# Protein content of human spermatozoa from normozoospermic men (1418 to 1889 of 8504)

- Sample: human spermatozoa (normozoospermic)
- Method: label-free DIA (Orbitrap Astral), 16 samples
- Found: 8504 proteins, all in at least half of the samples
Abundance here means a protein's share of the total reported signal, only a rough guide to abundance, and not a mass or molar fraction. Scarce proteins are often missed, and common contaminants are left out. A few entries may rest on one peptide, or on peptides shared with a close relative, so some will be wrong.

rank	gene_name	protein_id	share (ppm)
1418	SLC30A1	Q9Y6M5	120
1419	IMMP2L	Q96T52	120
1420	GCSH	P23434	120
1421	IPO7	O95373	110
1422	HDHD5	Q9BXW7	110
1423	MED11	Q9P086	110
1424	PRSS21	Q9Y6M0	110
1425	PTGR1	Q14914	110
1426	DNAH2	Q9P225	110
1427	YWHAH	Q04917	110
1428	SPMAP2	Q9P2T0	110
1429	BRK1	Q8WUW1	110
1430	SMOC2	Q9H3U7	110
1431	GSK3B	P49841	110
1432	PPIL6	Q8IXY8	110
1433	PEA15	Q15121	110
1434	VPS29	Q9UBQ0	110
1435	RAB3D	O95716	110
1436	CNPY3	Q9BT09	110
1437	PTPN1	P18031	110
1438	PRUNE1	Q86TP1	110
1439	CFAP251	Q8TBY9	110
1440	RPS8	P62241	110
1441	CARHSP1	Q9Y2V2	110
1442	PRPS1	P60891	110
1443	MICOS10	Q5TGZ0	110
1444	TSG101	Q99816	110
1445	CMPK2	Q5EBM0	110
1446	GGPS1	O95749	110
1447	CIAPIN1	Q6FI81	110
1448	DDX19A	Q9NUU7	110
1449	ATP5IF1	Q9UII2	110
1450	CATSPERD	Q86XM0	110
1451	CCT8L2	Q96SF2	110
1452	ENTPD1	P49961	110
1453	PPP6R2	O75170	110
1454	C2orf88	Q9BSF0	110
1455	SEC11C	Q9BY50	110
1456	SCAMP2	O15127	110
1457	ARPC3	O15145	110
1458	USP9X	Q93008	110
1459	CAMK2B	Q13554	110
1460	OXSR1	O95747	110
1461	RIBC2	Q9H4K1	110
1462	TNPO2	O14787	110
1463	GPS1	Q13098	110
1464	RPS20	P60866	110
1465	PEBP4	Q96S96	110
1466	IQGAP2	Q13576	110
1467	HEBP2	Q9Y5Z4	110
1468	CSNK2A2	P19784	110
1469	RPL30	P62888	110
1470	EDDM3A	Q14507	110
1471	ABHD16B	Q9H3Z7	110
1472	EFCAB5	A4FU69	110
1473	HTATIP2	Q9BUP3	110
1474	REG3G	Q6UW15	110
1475	PLA2G2A	P14555	110
1476	TMPRSS12	Q86WS5	110
1477	DRC7	Q8IY82	110
1478	NPNT	Q6UXI9	110
1479	ADAM7	Q9H2U9	110
1480	GRPEL1	Q9HAV7	110
1481	REXO2	Q9Y3B8	110
1482	CFAP44	Q96MT7	110
1483	PDPR	Q8NCN5	110
1484	SSNA1	O43805	110
1485	PMPCA	Q10713	110
1486	ETFDH	Q16134	110
1487	DPM3	Q9P2X0	110
1488	NHLRC2	Q8NBF2	110
1489	LSS	P48449	110
1490	GMDS	O60547	110
1491	CYB5A	P00167	110
1492	FLAD1	Q8NFF5	110
1493	BCAT2	O15382	110
1494	BRI3BP	Q8WY22	110
1495	MYCBPAP	Q8TBZ2	110
1496	PAEP	P09466	110
1497	ALDH1A2	O94788	110
1498	GOLT1B	Q9Y3E0	110
1499	TARS1	P26639	110
1500	HNRNPM	P52272	110
1501	ATAD3A	Q9NVI7	110
1502	KIAA2013	Q8IYS2	110
1503	CCDC7	Q96M83	110
1504	GAS6	Q14393	110
1505	QDPR	P09417	110
1506	SEMA3C	Q99985	110
1507	H2BC11/H2BC17/H2BC3/…	P06899	110
1508	CRTAC1	Q9NQ79	110
1509	GLOD4	Q9HC38	110
1510	RBX1	P62877	110
1511	LRRC34	Q8IZ02	110
1512	TEX29	Q8N6K0	100
1513	PDCD6	O75340	100
1514	CALU	O43852	100
1515	GNAI2	P04899	100
1516	MPO	P05164	100
1517	SPATA31C2	B4DYI2	100
1518	TEX11	Q8IYF3	100
1519	SLC35B2	Q8TB61	100
1520	NADSYN1	Q6IA69	100
1521	VAMP4	O75379	100
1522	COG4	Q9H9E3	100
1523	RPL9	P32969	100
1524	TLN1	Q9Y490	100
1525	WDR11	Q9BZH6	100
1526	HSD17B12	Q53GQ0	100
1527	PREP	P48147	100
1528	MANF	P55145	100
1529	PARS2	Q7L3T8	100
1530	EFR3A	Q14156	100
1531	UCHL5	Q9Y5K5	100
1532	TBC1D21	Q8IYX1	100
1533	TUBB3	Q13509	100
1534	ALDH5A1	P51649	100
1535	GSTT2B	P0CG30	100
1536	PMVK	Q15126	100
1537	GMPPA	Q96IJ6	100
1538	GCA	P28676	100
1539	TSPAN8	P19075	100
1540	NPIPB8/NPIPB9	E9PQR5	100
1541	IQCG	Q9H095	100
1542	PEX16	Q9Y5Y5	100
1543	NPIPB5/NPIPB4/NPIPB12	A8MRT5	100
1544	ZDHHC3	Q9NYG2	100
1545	MECR	Q9BV79	100
1546	AASS	Q9UDR5	100
1547	DNM1L	O00429	100
1548	RPL13	P26373	100
1549	CFAP119	A1A4V9	100
1550	TIMM50	Q3ZCQ8	100
1551	NIPSNAP3A	Q9UFN0	100
1552	SCRN1	Q12765	100
1553	TBCEL	Q5QJ74	100
1554	FAF1	Q9UNN5	100
1555	NDUFA8	P51970	100
1556	IST1	P53990	100
1557	PSMD14	O00487	100
1558	CTDNEP1	O95476	100
1559	KCNU1	A8MYU2	100
1560	SLC25A15	Q9Y619	100
1561	NDST1	P52848	100
1562	AGPS	O00116	100
1563	PLA2G7	Q13093	100
1564	TMEM209	Q96SK2	100
1565	CCS	O14618	100
1566	EZR	P15311	100
1567	MYO1C	O00159	100
1568	RIPOR2	Q9Y4F9	100
1569	CPM	P14384	100
1570	CFAP210	Q0VFZ6	100
1571	PSMB4	P28070	100
1572	ASS1	P00966	100
1573	MROH1	Q8NDA8	100
1574	FAM114A2	Q9NRY5	100
1575	EML4	Q9HC35	100
1576	MVP	Q14764	100
1577	RPL28	P46779	100
1578	HDHD2	Q9H0R4	99
1579	PAPSS2	O95340	99
1580	DAZAP1	Q96EP5	99
1581	RPL23A	P62750	99
1582	PRKAG1	P54619	99
1583	SPATA17	Q96L03	99
1584	TPMT	P51580	99
1585	BANF1	O75531	99
1586	PSD3	Q9NYI0	99
1587	IQCF6	A8MYZ5	99
1588	WDR64	B1ANS9	99
1589	MARCHF10	Q8NA82	99
1590	RAB4A	P20338	99
1591	RPS10	P46783	99
1592	ARL2	P36404	98
1593	SAAL1	Q96ER3	98
1594	NUP88	Q99567	98
1595	PCYT1A	P49585	98
1596	GALK2	Q01415	98
1597	SH3GLB2	Q9NR46	98
1598	ATP6V0A1	Q93050	98
1599	TBC1D25	Q3MII6	98
1600	ATXN3L	Q9H3M9	98
1601	ADRM1	Q16186	98
1602	RTN4	Q9NQC3	97
1603	AP2S1	P53680	97
1604	IQCD	Q96DY2	97
1605	COPE	O14579	97
1606	LRP1B	Q9NZR2	97
1607	IFT140	Q96RY7	97
1608	CACNA2D2	Q9NY47	97
1609	NAP1L4	Q99733	97
1610	MYH14	Q7Z406	97
1611	HAUS4	Q9H6D7	97
1612	SKIC3	Q6PGP7	97
1613	GSTCD	Q8NEC7	96
1614	BCKDHB	P21953	96
1615	DGLUCY	Q7Z3D6	96
1616	H1-7	Q75WM6	96
1617	CTSB	P07858	96
1618	SLC25A35	Q3KQZ1	96
1619	MAP2K2	P36507	96
1620	BDH1	Q02338	96
1621	BNIP1	Q12981	96
1622	CAMK2D	Q13557	96
1623	RTCA	O00442	96
1624	FBXO2	Q9UK22	96
1625	NUDT4	Q9NZJ9	96
1626	ACOT7	O00154	96
1627	COPG2	Q9UBF2	95
1628	RNASE13	Q5GAN3	95
1629	PADI2	Q9Y2J8	95
1630	GSK3A	P49840	95
1631	ANXA7	P20073	95
1632	DZIP3	Q86Y13	95
1633	KRT18	P05783	95
1634	ADAMTS1	Q9UHI8	95
1635	DPEP1	P16444	94
1636	SYVN1	Q86TM6	94
1637	CYB5D1	Q6P9G0	94
1638	HOOK1	Q9UJC3	94
1639	RTN3	O95197	94
1640	CEP135	Q66GS9	94
1641	CRISPLD2	Q9H0B8	94
1642	IL16	Q14005	94
1643	SLC25A12	O75746	94
1644	UBXN11	Q5T124	94
1645	CATSPERB	Q9H7T0	94
1646	TTC39A	Q5SRH9	94
1647	RCC1	P18754	94
1648	ATP6V0D1	P61421	94
1649	IFT70B	Q8N4P2	94
1650	NEFH	P12036	93
1651	MMUT	P22033	93
1652	GRK3	P35626	93
1653	TUBB2A	Q13885	93
1654	EIF3D	O15371	93
1655	PCYT1B	Q9Y5K3	93
1656	TOMM34	Q15785	93
1657	AGPAT2	O15120	93
1658	TBC1D15	Q8TC07	93
1659	PRNP	P04156	93
1660	PPCS	Q9HAB8	93
1661	SRI	P30626	93
1662	SEC23IP	Q9Y6Y8	93
1663	LAMC1	P11047	93
1664	CAPN11	Q9UMQ6	93
1665	CIMAP1C	Q8IXM7	92
1666	STKLD1	Q8NE28	92
1667	EBP	Q15125	92
1668	RELCH	Q9P260	92
1669	MAP3K4	Q9Y6R4	92
1670	NDUFB8	O95169	92
1671	TBCB	Q99426	92
1672	ATRX	P46100	92
1673	PLAA	Q9Y263	92
1674	TMCO1	Q9UM00	92
1675	NPLOC4	Q8TAT6	92
1676	PPP2R5A	Q15172	92
1677	RDH14	Q9HBH5	91
1678	LCMT1	Q9UIC8	91
1679	WIPI2	Q9Y4P8	91
1680	MATN2	O00339	91
1681	NDRG2	Q9UN36	91
1682	PNPT1	Q8TCS8	91
1683	UBE2K	P61086	91
1684	GDF5-AS1	Q5U4N7	91
1685	NDUFB10	O96000	91
1686	TMEM43	Q9BTV4	91
1687	HIP1	O00291	90
1688	RPL19	P84098	90
1689	COG7	P83436	90
1690	MMS19	Q96T76	90
1691	CRELD2	Q6UXH1	90
1692	BCS1L	Q9Y276	90
1693	ALDH1A1	P00352	90
1694	ATP6V1E1	P36543	90
1695	HNRNPH1	P31943	90
1696	ISYNA1	Q9NPH2	90
1697	INTS11	Q5TA45	90
1698	SLC25A42	Q86VD7	90
1699	ENOSF1	Q7L5Y1	90
1700	APPL2	Q8NEU8	90
1701	NEDD4L	Q96PU5	90
1702	MVK	Q03426	89
1703	ANXA4	P09525	89
1704	GCDH	Q92947	89
1705	ABCE1	P61221	89
1706	TSSK4	Q6SA08	89
1707	PDK3	Q15120	89
1708	AP2A2	O94973	89
1709	BARHL1/BARHL2	Q9BZE3	89
1710	AP2M1	Q96CW1	89
1711	DCAF7	P61962	89
1712	AOX1	Q06278	89
1713	ACTR2	P61160	89
1714	PPFIBP2	Q8ND30	89
1715	IQUB	Q8NA54	89
1716	RALGAPB	Q86X10	89
1717	TARS3	A2RTX5	89
1718	MAPK3	P27361	88
1719	WFDC11	Q8NEX6	88
1720	HEXB	P07686	88
1721	RAB5B	P61020	88
1722	VTA1	Q9NP79	88
1723	SSR3	Q9UNL2	88
1724	MSTO1	Q9BUK6	88
1725	DNAI4	Q5VTH9	88
1726	NUP160	Q12769	88
1727	TUBG1	P23258	88
1728	OSBP	P22059	87
1729	CACYBP	Q9HB71	87
1730	SPAG17	Q6Q759	87
1731	RPL38	P63173	87
1732	DHRS7B	Q6IAN0	87
1733	CCDC42	Q96M95	87
1734	LRGUK	Q96M69	87
1735	TLE1	Q04724	87
1736	CAD	P27708	87
1737	ARMH1	Q6PIY5	87
1738	TSNAXIP1	Q2TAA8	87
1739	EIF4G2	P78344	87
1740	MYOF	Q9NZM1	86
1741	TTC38	Q5R3I4	86
1742	MYH15	Q9Y2K3	86
1743	C2orf74	A8MZ97	86
1744	MAMDC2	Q7Z304	86
1745	DHX9	Q08211	86
1746	SPATA31E1	Q6ZUB1	86
1747	NDUFB9	Q9Y6M9	86
1748	SUCLG2	Q96I99	86
1749	SLC35A4	L0R6Q1	86
1750	ENPP3	O14638	86
1751	NAE1	Q13564	86
1752	SLC25A2	Q9BXI2	86
1753	CAPG	P40121	86
1754	MTHFD1	P11586	86
1755	SELENBP1	Q13228	86
1756	NUDT2	P50583	86
1757	IQCC	Q4KMZ1	86
1758	ARFGEF1	Q9Y6D6	85
1759	CSNK1G1	Q9HCP0	85
1760	LYZL1	Q6UWQ5	85
1761	GSTZ1	O43708	85
1762	ACTL7B	Q9Y614	85
1763	NDUFS8	O00217	85
1764	TBCD	Q9BTW9	85
1765	TMEM38B	Q9NVV0	85
1766	TXNRD1	Q16881	85
1767	EDC3	Q96F86	85
1768	CUL2	Q13617	85
1769	SMCP	P49901	85
1770	PDXDC1	Q6P996	85
1771	DDX1	Q92499	85
1772	ADPRS	Q9NX46	85
1773	CAB39	Q9Y376	85
1774	GSTT1	P30711	85
1775	ACSL5	Q9ULC5	85
1776	EIF5	P55010	85
1777	CALCOCO1	Q9P1Z2	85
1778	DYNC1LI1	Q9Y6G9	84
1779	FLOT2	Q14254	84
1780	GLRX5	Q86SX6	84
1781	CYFIP1	Q7L576	84
1782	MLYCD	O95822	84
1783	RAF1	P04049	84
1784	MAPK1	P28482	84
1785	RAB8A	P61006	84
1786	EIF2B3	Q9NR50	84
1787	EDIL3	O43854	84
1788	CKLF	Q9UBR5	84
1789	DUT	P33316	84
1790	IDI1	Q13907	84
1791	GDE1	Q9NZC3	84
1792	MESD	Q14696	84
1793	TBC1D17	Q9HA65	84
1794	HACD3	Q9P035	84
1795	TOMM5	Q8N4H5	83
1796	ARFIP1	P53367	83
1797	TBC1D5	Q92609	83
1798	GALK1	P51570	83
1799	GYG1	P46976	83
1800	CIMAP2	Q3ZCV2	83
1801	NAPRT	Q6XQN6	83
1802	PLOD1	Q02809	83
1803	ANXA13	P27216	83
1804	SPATA33	Q96N06	83
1805	RPL5	P46777	83
1806	THSD4	Q6ZMP0	82
1807	IFT122	Q9HBG6	82
1808	RABL3	Q5HYI8	82
1809	TMEM50B	P56557	82
1810	GNPNAT1	Q96EK6	82
1811	PDLIM5	Q96HC4	82
1812	CPA5	Q8WXQ8	82
1813	DLEC1	Q9Y238	82
1814	EIF3H	O15372	82
1815	ATP6AP1	Q15904	82
1816	CRYZ	Q08257	82
1817	SCFD1	Q8WVM8	82
1818	LRRC37A3	O60309	82
1819	DNAJA1	P31689	82
1820	SKIC8	Q9GZS3	82
1821	PDILT	Q8N807	82
1822	DCTN4	Q9UJW0	82
1823	RAB1A	P62820	82
1824	LIPE	Q05469	82
1825	CFAP96	A7E2U8	82
1826	RIBC1	Q8N443	82
1827	EEFSEC	P57772	82
1828	WDR35	Q9P2L0	81
1829	PSMG1	O95456	81
1830	DKKL1	Q9UK85	81
1831	CEP76	Q8TAP6	81
1832	SRPRB	Q9Y5M8	81
1833	IBA57	Q5T440	81
1834	TFG	Q92734	81
1835	PLCZ1	Q86YW0	81
1836	ILVBL	A1L0T0	81
1837	TMEM120A	Q9BXJ8	81
1838	FBP2	O00757	81
1839	BPNT2	Q9NX62	81
1840	SPR	P35270	81
1841	SLC17A5	Q9NRA2	81
1842	RPL10	P27635	81
1843	UNC45A	Q9H3U1	81
1844	CCDC146	Q8IYE0	81
1845	ATP1B1	P05026	81
1846	MOCS2	O96007	81
1847	TUT7	Q5VYS8	81
1848	ANKRD18A	Q8IVF6	81
1849	PHPT1	Q9NRX4	80
1850	KIF5B	P33176	80
1851	TOMM7	Q9P0U1	80
1852	HSPA13	P48723	80
1853	MT-ND4	P03905	80
1854	TALDO1	P37837	80
1855	NUP37	Q8NFH4	80
1856	HNRNPU	Q00839	80
1857	FLII	Q13045	80
1858	TTC27	Q6P3X3	80
1859	ARF5	P84085	80
1860	AP3S2	P59780	80
1861	PHACTR4	Q8IZ21	80
1862	ALDH6A1	Q02252	80
1863	SPATA3	Q8NHX4	80
1864	ELP1	O95163	79
1865	MYO1F	O00160	79
1866	LGALS1	P09382	79
1867	HERC3	Q15034	79
1868	RAP1GDS1	P52306	79
1869	NRP1	O14786	79
1870	STPG1	Q5TH74	79
1871	CISD2	Q8N5K1	79
1872	STOM	P27105	79
1873	BLMH	Q13867	79
1874	LRRC47	Q8N1G4	79
1875	HNRNPA2B1	P22626	79
1876	PRSS37	A4D1T9	79
1877	RPL8	P62917	79
1878	CDC34	P49427	79
1879	SLC44A5	Q8NCS7	79
1880	DOP1B	Q9Y3R5	79
1881	MMAB	Q96EY8	79
1882	KRTCAP2	Q8N6L1	79
1883	DOLPP1	Q86YN1	79
1884	TOM1L2	Q6ZVM7	79
1885	NME1	P15531	78
1886	WNK1	Q9H4A3	78
1887	NEDD8	Q15843	78
1888	ELMOD2	Q8IZ81	78
1889	IQCF5	A8MTL0	78